**Protein BASIC PENTACYSTEINE1 (BPC1) in Arabidopsis thaliana**

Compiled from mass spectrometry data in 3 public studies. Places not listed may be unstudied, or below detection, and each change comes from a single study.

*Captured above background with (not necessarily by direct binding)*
• streptavidin pull-downs from 10-day-old Arabidopsis thaliana seedlings; ACINUSΔRSB-TurboID vs TurboID-YFP control: quantified only in ACINUS ΔRSB-TurboID (n=3)
• streptavidin pull-downs from Arabidopsis thaliana seedlings expressing RGA-TurboID vs streptavidin pull-downs from Arabidopsis thaliana seedlings expressing GFP-TurboID; RGA-TurboID pull-down vs GFP-TurboID control: 2.3x (n=3)
• biotin-labelled streptavidin pull-downs from transgenic Arabidopsis thaliana seedlings expressing nuclear TurboID-YFP; histone H2B-TurboID pull-down vs nuclear TurboID-YFP control: 5.9x (n=3)